== ATPase GET3C (GET3C), Arabidopsis thaliana [Q5XF80] ==

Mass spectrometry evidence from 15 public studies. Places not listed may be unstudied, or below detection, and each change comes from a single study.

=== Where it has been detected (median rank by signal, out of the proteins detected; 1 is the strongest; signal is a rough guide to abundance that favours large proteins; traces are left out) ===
  cell suspension culture; rank 1100 of 4800 (1 study)
  cultured cells; rank 1300 of 3500 (3 studies, 1000 to 3700)
  root; rank 2400 of 6600 (5 studies, 2300 to 3100)
  whole plant; rank 5900 of 10000 (1 study)

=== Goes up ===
  leaves of mature rosette of Arabidopsis thaliana; ciaf1-1 mutant vs wild type Col-0: 1.4-fold (n=2)
  seeds of Arabidopsis thaliana accession Col-0; imbibed (48 h) vs after-ripened seeds, monosomal fraction: 4.8-fold (n=3)
  seeds of Arabidopsis thaliana accession Col-0; imbibed (48 h) vs freshly harvested seeds, polysomal fraction: 8.4-fold (n=3)

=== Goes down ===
  seeds of Arabidopsis thaliana accession Cvi-0 vs seeds of Arabidopsis thaliana accession Col-0; Cvi-0 vs Col-0, imbibed seeds, monosomal fraction: 2.6-fold (n=3)
  seeds of Arabidopsis thaliana accession Cvi-0 vs seeds of Arabidopsis thaliana accession Col-0; Cvi-0 vs Col-0, imbibed seeds, polysomal fraction: 2.7-fold (n=3)
  whole seedlings of Arabidopsis thaliana Col-0 grown 3 days in the dark; 72 h white light vs 0 h (etiolated): 3.9-fold (n=3)
  whole seedlings of Arabidopsis thaliana Col-0 grown 3 days in the dark; 96 h white light vs 0 h (etiolated): 3.7-fold (n=3)

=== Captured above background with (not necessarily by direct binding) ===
  anti-HA pull-downs from mitochondria purified from Arabidopsis thaliana; mtIF3-HA pull-down vs wild-type control pull-down: quantified only in mtIF3-HA (n=2)
  streptavidin pull-downs from 7-day-old Arabidopsis thaliana seedlings expressing TurboID-Venus-ROP6 vs streptavidin pull-downs from 7-day-old Arabidopsis thaliana seedlings expressing TurboID-YFP; TurboID-ROP6 pull-down vs TurboID-YFP alone, both mock-treated: quantified only in ROP6 mock (n=3)